# Rattus norvegicus Rho/Rac guanine nucleotide exchange factor 18 (Arhgef18)

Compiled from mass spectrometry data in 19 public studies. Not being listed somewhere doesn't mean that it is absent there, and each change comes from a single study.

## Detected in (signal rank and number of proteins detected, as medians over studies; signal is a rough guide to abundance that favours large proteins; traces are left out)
spinal cord | rank 3000 of 6700 (2 studies, 2900 to 3000)
cerebellar white matter | rank 2800 of 4900 (1 study)
hippocampus | rank 3600 of 8000 (3 studies, 3000 to 4600)
cerebellum molecular layer | rank 2900 of 5100 (1 study)
left atrium | rank 3200 of 5600 (1 study)
kidney | rank 3800 of 7600 (2 studies, 3400 to 4200)
neurointermediate lobe of pituitary | rank 3800 of 7300 (2 studies, 3600 to 4000)
right atrium | rank 3500 of 5700 (1 study)
medial prefrontal cortex | rank 3100 of 4500 (1 study)
INS-1E cells | rank 4700 of 10000 (1 study)
glomerulus | rank 3700 of 6200 (1 study)
heart primordium | rank 4200 of 7200 (1 study)
right ventricle | rank 3700 of 5300 (1 study)
bone marrow mesenchymal stromal cells | rank 4400 of 7300 (1 study)
kidney tubules | rank 4000 of 5900 (1 study)
primitive heart tube | rank 4900 of 7100 (1 study)

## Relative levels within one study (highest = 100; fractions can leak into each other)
fractions of INS-1E cells: cytoplasm 100, whole 29, membranes 6, nucleus 6

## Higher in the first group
3 days of differentiation vs undifferentiated myoblasts — membrane-enriched fraction of rat L6 myoblast cell line differentiated into myotubes — 1.7-fold (n=3)
7-day myotubes vs undifferentiated myoblasts — membrane-enriched fraction of rat L6 myoblast cell line differentiated into myotubes — 1.3-fold (n=3)

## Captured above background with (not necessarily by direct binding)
vinculin pull-down vs IgG control — immunoprecipitates from cultured rat cardiomyocytes — quantified only in Vinculin IP (n=3)

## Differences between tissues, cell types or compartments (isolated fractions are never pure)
cytoplasm vs total lysate — Rattus norvegicus INS-1E cells — 2.6-fold higher (n=3)
membrane fraction vs total lysate — Rattus norvegicus INS-1E cells — 6-fold lower (n=3)
nucleus vs total lysate — Rattus norvegicus INS-1E cells — 4.7-fold lower (n=3)

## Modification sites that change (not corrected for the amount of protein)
S1115 phosphorylation (F1LT94): aripiprazole vs untreated — differentiated rat L6 myotubes — 2.8-fold higher (n=4)
S1117 phosphorylation (F1LT94): aripiprazole vs untreated — differentiated rat L6 myotubes — 2.8-fold higher (n=4)
S1138 phosphorylation (F1LT94): thapsigargin vs untreated — differentiated rat L6 myotubes — 3.2-fold lower (n=4)
S738 phosphorylation (F1LT94): DNP vs untreated — differentiated rat L6 myotubes — 1.7-fold lower (n=4)
S738 phosphorylation (F1LT94): aripiprazole vs untreated — differentiated rat L6 myotubes — 2-fold lower (n=4)
S738 phosphorylation (F1LT94): hyperosmotic stress vs untreated — differentiated rat L6 myotubes — 3.3-fold higher (n=3)
T729 phosphorylation (F1LT94): aripiprazole vs untreated — differentiated rat L6 myotubes — 2.3-fold higher (n=4)
T729 phosphorylation (F1LT94): hyperosmotic stress vs untreated — differentiated rat L6 myotubes — 8.1-fold higher (n=3)